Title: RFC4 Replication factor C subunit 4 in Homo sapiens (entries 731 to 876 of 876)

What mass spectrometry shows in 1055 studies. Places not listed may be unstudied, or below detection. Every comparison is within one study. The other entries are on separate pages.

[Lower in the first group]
• ionizing radiation-induced senescence vs proliferating cells [human hTERT RPE-1 retinal pigment epithelial cells]: 4.7-fold (n=4)
• day 7 vs day 0 of differentiation [human imBMEP-A immortalized bone marrow erythroid progenitor cells]: 31-fold (n=8)
• replicative senescent vs proliferative [NP-40-insoluble fraction of human IMR90 lung fibroblasts]: 1.7-fold (n=4)
• replicative senescent vs proliferative, both ATP-supplemented [NP-40-insoluble fraction of human IMR90 lung fibroblasts]: 1.9-fold (n=4)
• replicative senescent vs proliferative [NP-40-soluble fraction of human IMR90 lung fibroblasts]: 1.8-fold (n=4)
• replicative senescent vs proliferative, both ATP-supplemented [NP-40-soluble fraction of human IMR90 lung fibroblasts]: 1.8-fold (n=4)
• replicative senescent vs proliferative [total lysate of human IMR90 lung fibroblasts]: 1.9-fold (n=4)
• Inflachromene (5 days) vs untreated [proliferative early-passage human IMR90 lung fibroblasts]: 5.3-fold (n=3)
• serum starvation (0.01% FBS, 1 day) vs complete medium [proliferative early-passage human IMR90 lung fibroblasts]: 2.5-fold (n=3)
• hydrogen peroxide (2 h, lysed 24 h later) vs untreated [proliferative early-passage human IMR90 lung fibroblasts]: 1.5-fold (n=3)
• replicative senescence vs proliferative cells [human IMR90 lung fibroblasts]: 1.6-fold (n=4)
• induced hepatocytes vs iPSCs, both control [induced hepatocytes differentiated from human iPSCs in culture vs human induced pluripotent stem cells]: 2-fold (n=5)
• Ngn2-induced neurons (18 days) vs hiPSCs [human hiPSC-derived Ngn2-induced neurons vs human hiPSCs]: 2.1-fold (n=2)
• day 6 vs day 0 of neuronal differentiation [H9 human embryonic stem cells differentiating into induced neurons by NGN2 induction]: 1.5-fold (n=2)
• day 8 vs day 0 of neuronal differentiation [H9 human embryonic stem cells differentiating into induced neurons by NGN2 induction]: 1.7-fold (n=2)
• day 10 vs day 0 of neuronal differentiation [H9 human embryonic stem cells differentiating into induced neurons by NGN2 induction]: 1.7-fold (n=2)
• day 12 vs day 0 of neuronal differentiation [H9 human embryonic stem cells differentiating into induced neurons by NGN2 induction]: 1.9-fold (n=2)
• 9 days of differentiation vs undifferentiated iPSCs [human iPSC-derived NGN2-induced glial-free excitatory neurons (igNeurons) differentiated from iPSCs]: 8.5-fold (n=3)
• day 7 of neuronal induction vs undifferentiated iPSCs [human iPSC-derived cells carrying doxycycline-inducible NGN2, cultured feeder-free]: 3.5-fold (n=3)
• day 14 of neuronal induction vs undifferentiated iPSCs [human iPSC-derived cells carrying doxycycline-inducible NGN2, cultured feeder-free]: 2.4-fold (n=3)
• day 60 vs day 5 of maturation, wild type [human iPSC-derived cardiomyocytes]: 4-fold (n=3)
• day 60 vs day 5 of maturation, cTnC D65A mutant [human iPSC-derived cardiomyocytes]: 4.9-fold (n=3)
• iPSC-derived endothelial cells (day 21) vs undifferentiated iPSCs [human iPSC-derived endothelial cells vs human induced pluripotent stem cells]: 6.3-fold (n=3)
• day 17 of differentiation vs day 0 [human induced pluripotent stem cells differentiated into keratinocytes in culture]: 3-fold (n=5)
• day 7 of neuronal differentiation vs undifferentiated iPSCs [human KOLF2.1J iPSCs differentiated into neurons in culture]: 3.5-fold (n=5)
• day 10 of neuronal differentiation vs undifferentiated iPSCs [human KOLF2.1J iPSCs differentiated into neurons in culture]: 4.2-fold (n=5)
• day 14 of neuronal differentiation vs undifferentiated iPSCs [human KOLF2.1J iPSCs differentiated into neurons in culture]: 4.1-fold (n=5)
• day 21 of neuronal differentiation vs undifferentiated iPSCs [human KOLF2.1J iPSCs differentiated into neurons in culture]: 4.9-fold (n=5)
• day 28 of neuronal differentiation vs undifferentiated iPSCs [human KOLF2.1J iPSCs differentiated into neurons in culture]: 6.1-fold (n=5)
• day 5 vs day 3 of doxycycline-induced NGN3 differentiation [human NGN3-inducible iPSC-derived neurons (NGN3m line) differentiated in culture]: 1.7-fold (n=3)
• day 4 of differentiation vs day 0 iPSCs [human Ff-I01 iPSCs differentiated into hepatocyte-like cells in 2D culture]: 1.7-fold (n=2)
• day 7 of differentiation vs day 0 iPSCs [human Ff-I01 iPSCs differentiated into hepatocyte-like cells in 2D culture]: 1.7-fold (n=3)
• day 9 of differentiation vs day 0 iPSCs [human Ff-I01 iPSCs differentiated into hepatocyte-like cells in 2D culture]: 1.8-fold (n=3)
• day 11 of differentiation vs day 0 iPSCs [human Ff-I01 iPSCs differentiated into hepatocyte-like cells in 2D culture]: 2.1-fold (n=3); this study has 3 more such comparisons
• basal-out suspension culture vs Matrigel culture, both in differentiation medium for 6 days [human jejunal enteroids derived from adult stem cells]: 1.7-fold (n=4)
• apical-out suspension culture vs Matrigel culture, both in differentiation medium for 6 days [human jejunal enteroids derived from adult stem cells]: 6.6-fold (n=4)
• differentiation day 1 (24 h) vs proliferating myoblasts (day -1) [immortalized human KM155C25 skeletal muscle satellite cells]: 1.4-fold (n=3)
• differentiation day 2 (48 h) vs proliferating myoblasts (day -1) [immortalized human KM155C25 skeletal muscle satellite cells]: 1.6-fold (n=3)
• differentiation day 3 (72 h) vs proliferating myoblasts (day -1) [immortalized human KM155C25 skeletal muscle satellite cells]: 1.9-fold (n=3)
• differentiation day 4 (96 h) vs proliferating myoblasts (day -1) [immortalized human KM155C25 skeletal muscle satellite cells]: 2.1-fold (n=3)
• lymphocyte-rich hepatocellular carcinoma vs adjacent normal tissue [formalin-fixed paraffin-embedded liver tissue from patients with hepatocellular carcinoma]: 1.6-fold (n=13)
• 10 nM R1881 vs ethanol vehicle [human LNCaP cells grown in charcoal-stripped serum medium]: 2.7-fold (n=3)
• day 15 of differentiation vs day 0, wild type [human LUHMES cells differentiated towards neurons in culture]: 3.4-fold (n=3)
• palbociclib (7 days) vs DMSO, in serum-containing medium [human MDA-MB-231 breast cancer cells]: 3.2-fold (n=2)
• palbociclib (7 days) vs DMSO, serum-free medium for the last 24 h [human MDA-MB-231 breast cancer cells]: 3.1-fold (n=3)
• palbociclib (7 days) vs DMSO [serum-free culture medium of human MDA-MB-231 breast cancer cells]: 1.4-fold (n=3)
• Plasmax vs DMEM culture medium [human MDA-MB-231BR breast cancer cells]: quantified only in DMEM (n=3)
• doxycycline-induced CTTN knockdown vs uninduced [Mel-167 circulating melanoma tumor cell line with doxycycline-inducible CTTN shRNA]: 1.8-fold (n=3)
• doxycycline-induced EWSR1-FLI1 knockdown vs untreated [human MHH-ES-1 Ewing sarcoma cells with doxycycline-inducible EWSR1-FLI1 shRNA]: 2-fold (n=3)
• PMA vs untreated [human MO3.13 oligodendroglial cell line]: 1.7-fold (n=3)
• 100 nM crenolanib vs DMSO control [extracellular vesicles secreted by human MOLM-14 acute myeloid leukemia cells]: 1.5-fold (n=3)
• 10 nM crenolanib plus 50 nM HPI-1 vs DMSO control [extracellular vesicles secreted by human MOLM-14 acute myeloid leukemia cells]: 1.5-fold (n=3)
• TGF-beta (24 h) vs unstimulated [human NCI-H1975 lung carcinoma cells]: 1.6-fold (n=3)
• doxycycline-induced CDS2 knockout vs DMSO vehicle [human OMM2.5 uveal melanoma cells expressing Cas9 with a doxycycline-inducible CDS2 sgRNA]: 1.4-fold (n=3)
• MEK inhibitor (72 h) vs DMSO [human high-grade serous ovarian cancer cells]: 1.6-fold (n=3)
• day 59 duct-like organoids vs day 13 pancreatic progenitors [pancreatic cells differentiated in vitro from human embryonic stem cell line HUES8]: 1.7-fold (n=3)
• PC3 prostate cancer cells vs benign RWPE-1 cells, both in MEM [human PC3 prostate cancer cells vs human RWPE-1 benign prostate epithelial cells]: 1.6-fold (n=3)
• β-boswellic acid (50 µM, 48 h) vs untreated [human PC-3 prostate cancer cells]: 1.6-fold (n=3)
• day 3 vs day 0 of neuronal induction, 2D culture [human ReNcell neural stem cells differentiated into neurons]: 1.9-fold (n=2)
• day 8 vs day 0 of neuronal induction, 2D culture [human ReNcell neural stem cells differentiated into neurons]: 2.8-fold (n=2)
• day 18 vs day 0 of neuronal induction, 2D culture [human ReNcell neural stem cells differentiated into neurons]: 2.2-fold (n=2)
• day 3 vs day 0 of neuronal induction, 3D culture [human ReNcell neural stem cells differentiated into neurons]: 1.7-fold (n=2); this study has 2 more such comparisons
• retinoic acid (7 days) vs vehicle [human SH-SY5Y neuroblastoma cells]: 2.8-fold (n=3)
• FT671 vs DMSO, undifferentiated [human SH-SY5Y neuroblastoma cells]: 1.6-fold (n=3)
• differentiation for 10 days vs undifferentiated, wild type [human SH-SY5Y neuroblastoma cells]: 3.1-fold (n=3)
• MZ1-resistant vs parental [human SUM159 breast cancer cells]: 1.6-fold (n=4)
• Pladienolide B (1.5 nM, 48 h) vs untreated [human SW620 colorectal adenocarcinoma cells]: 1.4-fold (n=3)
• day 90 vs day 60 [intact dorsal forebrain-enriched telencephalic organoids grown from human H9 embryonic stem cells]: 1.4-fold (n=3)
• PMA-differentiated M0 macrophages vs undifferentiated THP-1 monocytes [PMA-differentiated human THP-1 macrophages vs human THP-1 cells]: 2.9-fold (n=3)
• Nutlin-3a (24 h) vs DMSO, in parental cells [human U2OS osteosarcoma cells]: 1.5-fold (n=10)
• Nutlin-3a (24 h) vs DMSO, in RFX7 knock-out cells [human U2OS osteosarcoma cells]: 1.5-fold (n=10)
• TBXT-inhibiting DARPin D4 vs control DARPin E3_5, both with non-targeting sgRNA [human UM-Chor1 chordoma cells expressing Cas9]: 1.5-fold (n=3)
• TBXT-inhibiting DARPin D4 vs control DARPin E3_5, both with IGFBP3 knockout [human UM-Chor1 chordoma cells expressing Cas9]: 1.6-fold (n=3)
• TA shRNA knockdown vs no knockdown, both with doxycycline for 9 days [human WaGa Merkel cell carcinoma cells]: 2.1-fold (n=3)
• TA shRNA knockdown vs wild type (10 days) [human WaGa Merkel cell carcinoma cells]: 2.4-fold (n=3)
• aging vs control [human WI-38 fibroblast cells]: 4.1-fold

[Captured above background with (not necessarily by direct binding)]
• ARNTL pull-down vs IgG, enzalutamide-resistant 42D cells [RIME pull-downs from human 42D enzalutamide-resistant prostate cancer cells]: 2.4-fold (n=4)
• TCL1A antibody pull-down vs IgG isotype control [immunoprecipitates from human chronic lymphocytic leukemia cells vs immunoprecipitates from human B-cell lysates]: 14-fold (n=3)
• Sid bait pull-down vs resin without bait, untreated cells [Sid-bait resin pull-downs from human cultured cells]: quantified only in untreated, Sid (n=3)
• Sid bait pull-down vs resin without bait, monensin-treated cells [Sid-bait resin pull-downs from human cultured cells]: quantified only in monensin, Sid (n=3)
• ADAR1 p110 wild-type bait vs GFP control bait, no interferon [tagged-bait pull-downs from human Flp-In T-REx 293 cells]: 15-fold (n=3)
• ADAR1 p150 wild-type bait vs GFP control bait, no interferon [tagged-bait pull-downs from human Flp-In T-REx 293 cells]: 5.2-fold (n=2)
• ADAR1 p110 wild-type bait vs GFP control bait, interferon treated [tagged-bait pull-downs from human Flp-In T-REx 293 cells]: 23-fold (n=3)
• ADAR1 p150 wild-type bait vs GFP control bait, interferon treated [tagged-bait pull-downs from human Flp-In T-REx 293 cells]: 7.9-fold (n=3)
• RBM42-APEX2 pull-down vs parental control without APEX2, both etoposide-treated [streptavidin pull-downs of biotinylated nuclear proteins from human HCT116 cells]: 2.4-fold (n=3)
• RPN11-tag pull-down vs untagged wild-type control, both crosslinked [streptavidin pull-downs from human HCT116 cells]: 2.3-fold (n=2)
• EdU-biotin nascent DNA pull-down vs no biotin-azide control [nascent DNA iPOND pull-downs from human HCT116 cells]: quantified only in untreated (n=3)
• wild-type FUBI-eS30-StHA pull-down vs HASt-GFP pull-down [StrepTactin pull-downs from human HEK293 Flp-In T-REx cells]: quantified only in FUBI-eS30 WT (n=3)
• G73,74A FUBI-eS30-StHA pull-down vs HASt-GFP pull-down [StrepTactin pull-downs from human HEK293 Flp-In T-REx cells]: quantified only in G73,74A mutant (n=3)
• G74V FUBI-eS30-StHA pull-down vs HASt-GFP pull-down [StrepTactin pull-downs from human HEK293 Flp-In T-REx cells]: quantified only in G74V mutant (n=3)
• SH-SZT2 pull-down (starved) vs SH-GFP pull-down [anti-Strep pull-downs from human HEK293 Flp-In T-REx cells inducibly expressing SH-tagged bait]: quantified only in SZT2 starved (n=6)
• eGFP-FAN1 pull-down vs parental cells without GFP-FAN1 [GFP-Trap pull-downs from nuclear-enriched extracts of human HEK293 Flp-In T-REx cells]: 5.3-fold (n=4)
• K57A-Rlig1 pull-down vs bead control, menadione-treated cells [pull-downs with recombinant K57A-Rlig1 from lysates of human HEK293 Rlig1-knockout cells vs pull-downs with beads alone from lysates of human HEK293 Rlig1-knockout cells]: 2.8-fold (n=3)
• ZBTB7A-GFP pull-down vs GFP alone [anti-GFP chromatin pull-downs from human HEK293T cells with doxycycline-induced GFP-tagged protein]: quantified only in ZBTB7A-GFP (n=2)
• K1 anti-dsRNA antibody pull-down vs control, after RNase T1 treatment [anti-dsRNA antibody pull-downs from RNase T1-treated human HEK293T cell lysate]: 3.6-fold (n=4)
• MCP-BEL1-VP16x2 pull-down vs unfused MCP pull-down [anti-FLAG pull-downs from human HEK293T cells expressing dCas9 and a CXCR4-targeting gRNA]: 2.8-fold (n=4)
• MCP-VP16x2-BEL1 pull-down vs unfused MCP pull-down [anti-FLAG pull-downs from human HEK293T cells expressing dCas9 and a CXCR4-targeting gRNA]: 2.6-fold (n=4)
• MCP-VIRF2-ICP4-11-MLLx3 pull-down vs unfused MCP pull-down [anti-FLAG pull-downs from human HEK293T cells expressing dCas9 and a CXCR4-targeting gRNA]: 2.1-fold (n=4)
• NS1 T585E-GFP pull-down vs GFP alone [anti-GFP pull-downs from human Hep3B hepatocellular carcinoma cells]: 21-fold (n=4)
• double-stranded DNA oligomer 033 pull-down vs beads only [lysates of interferon-treated, differentiated HBV-replicating HepG2H1.3 cells, pulled down with streptavidin beads]: 31-fold (n=4)
• ARNTL pull-down vs IgG, cells in FBS [RIME pull-downs from human LNCaP prostate cancer cells]: 2.1-fold (n=4)
• ARNTL pull-down vs IgG, cells treated with enzalutamide for 48 h [RIME pull-downs from human LNCaP prostate cancer cells]: 2.4-fold (n=4)
• SpCas9-Flag pull-down vs empty-vector control pull-down [anti-FLAG pull-downs from human MDA-MB-231 cells]: 8.7-fold (n=3)
• EVI1 IP vs IgG IP, in 4x PLASS control cells [anti-EVI1 immunoprecipitates from nuclear lysates of human MUTZ3 cells vs IgG control immunoprecipitates from nuclear lysates of human MUTZ3 cells]: 3.1-fold (n=3)
• EVI1 IP vs IgG IP, in 4x PLDLS cells [anti-EVI1 immunoprecipitates from nuclear lysates of human MUTZ3 cells vs IgG control immunoprecipitates from nuclear lysates of human MUTZ3 cells]: 3.8-fold (n=3)
• Ac4GalNAz-labelled pull-down vs vehicle (DMSO) pull-down [streptavidin pull-downs of newly synthesized extracellular matrix proteins from human NCI-H358 lung carcinoma cells grown in decellularized rat lung scaffolds]: quantified only in scaffold Ac4GalNAz (n=3)
• BirA*-KRasG12V pull-down vs BirA* alone, cells on plastic dishes [streptavidin pull-downs from a human pancreatic cell line (KP4, Suit-2 or h6c7) expressing BirA* constructs]: 3.6-fold (n=3)
• OB-b3 probe (1 µM) vs null probe (20 µM) [biotin-azide Neutravidin pull-downs of photo-crosslinked probe-labelled proteins from human SJSA-1 cells]: quantified only in OB-b3 probe (n=4)
• OP-1 probe (10 µM) vs null probe (20 µM) [biotin-azide Neutravidin pull-downs of photo-crosslinked probe-labelled proteins from human SJSA-1 cells]: quantified only in OP-1 probe (n=4)
• PP-2 probe (5 µM) vs null probe (20 µM) [biotin-azide Neutravidin pull-downs of photo-crosslinked probe-labelled proteins from human SJSA-1 cells]: quantified only in PP-2 probe (n=4)
• poly(I:C) vs poly(C) [nucleic acid affinity pull-downs from lysates of human THP-1 cells]: 3-fold (n=4)
• double-stranded ISD vs single-stranded ISD DNA [nucleic acid affinity pull-downs from lysates of human THP-1 cells]: 13-fold (n=3)
• RNA:ISD hybrid vs single-stranded ISD DNA [nucleic acid affinity pull-downs from lysates of human THP-1 cells]: 24-fold (n=3)
• EdU-labelled nascent chromatin capture vs no-EdU control [EdU-labelled nascent chromatin captured by iPOC from human U2OS cells]: 2.3-fold (n=6)

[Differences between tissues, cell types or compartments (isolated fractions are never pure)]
• embryonal carcinoma cells vs foreskin fibroblasts [Homo sapiens]: quantified only in EC cells (n=3)
• primary adipocytes vs stromal vascular fraction [Homo sapiens]: 2.5-fold lower (n=7)
• immune-enriched vs tumor-enriched cellular neighborhood [archival FFPE triple-negative breast cancer tissue, laser-microdissected cellular neighborhoods]: 1.8-fold lower (n=4)
• cancer-associated fibroblasts vs cancer cell lines [Homo sapiens]: 2-fold lower (n=3)
• isolated cerebral vessels vs bulk cortical tissue [cortical brain tissue of healthy adult humans]: 7.4-fold higher (n=4)
• cortical plate vs ventricular zone [microdissected layers of human developing neocortex]: 4.6-fold lower (n=4, technical repeats)
• nucleus vs cytoplasm in mock-infected cells [Homo sapiens cultured cells]: 4-fold higher (n=4)
• embryonic stem cells vs foreskin fibroblasts [Homo sapiens]: quantified only in hESCs (n=3)
• fibroblasts vs iPSCs [Homo sapiens]: 2-fold lower (n=3)
• foreskin fibroblasts vs H9 embryonic stem cells [Homo sapiens]: 1.7-fold lower (n=3)
• foreskin fibroblasts vs HS980 embryonic stem cells [Homo sapiens]: 1.7-fold lower (n=3)
• nuclear vs cytoplasmic fraction, mock-infected [Homo sapiens foreskin fibroblasts]: 3.1-fold higher (n=3)
• immortalized HCMEC/D3 cells vs primary HBMVEC [Homo sapiens]: 2-fold higher (n=3)
• HCT116 vs HCT15 cells, both with BSA vehicle [Homo sapiens]: 1.5-fold higher (n=6)
• nuclear fraction vs cytoplasmic fraction [Homo sapiens HEK293F cells]: 2.2-fold higher (n=4)
• microsomes vs cell lysate [human HEK293T cells expressing cleavable epitope-tagged SEC61b]: 1.3-fold lower (n=3)
• HepG2 cells vs PH5CH hepatocytes [Homo sapiens]: 1.9-fold lower (n=3)
• Huh-7 Lunet hepatoma cells vs HEK293 cells [Homo sapiens]: 1.7-fold lower (n=4)
• HUVECs vs iPSCs [Homo sapiens]: 5.9-fold lower (n=3)
• neurites vs somata, wild-type ZNF804A [Homo sapiens iPSC-derived cortical neurons]: 1.8-fold lower (n=5)
• KURAMOCHI vs CAOV3 cells [Homo sapiens]: 1.9-fold lower (n=6)
• CD44-negative GLAST-negative oligodendrocyte-like cells vs CD44-positive GLAST-positive astrocyte-like cells [sorted cells of the IDH1-mutant astrocytoma-derived line LGG275 after growth factor withdrawal]: 1.8-fold higher (n=3)
• liver sinusoidal endothelial cells vs hepatocytes [Homo sapiens]: 10-fold higher (n=3)
• low-density vs normal-density neutrophils, both from G-CSF-treated donors [Homo sapiens]: 3.5-fold higher (n=6)
• MoVes vs small EVs [extracellular vesicles from human MDA-MB-231 breast cancer cells]: 2.5-fold lower (n=3)
• hSYN1::dTomato+ neurons vs SOX2::EGFP+ progenitors at day 40 [Homo sapiens]: 2.6-fold lower (n=3)
• hSYN1::dTomato+ neurons vs SOX2::EGFP+ progenitors at day 60 [Homo sapiens]: 2.2-fold lower (n=3)
• hSYN1::dTomato+ neurons vs SOX2::EGFP+ progenitors at day 90 [Homo sapiens]: 2.1-fold lower (n=3)
• hSYN1::dTomato+ neurons vs SOX2::EGFP+ progenitors at day 120 [Homo sapiens]: 1.8-fold lower (n=3)
• small membrane-bound remnants vs cell lysate [human SW620 colorectal cancer cells]: quantified only in SW620 lysate (n=3)
• whole adipose tissue vs stromal vascular fraction [Homo sapiens]: 2.4-fold lower (n=7)

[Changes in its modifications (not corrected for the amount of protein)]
• S28 phosphorylation (P35249): vvDD-IL2 vaccinia virus infection vs mock [human PANC-1 pancreatic carcinoma cells]: 4-fold higher (n=4)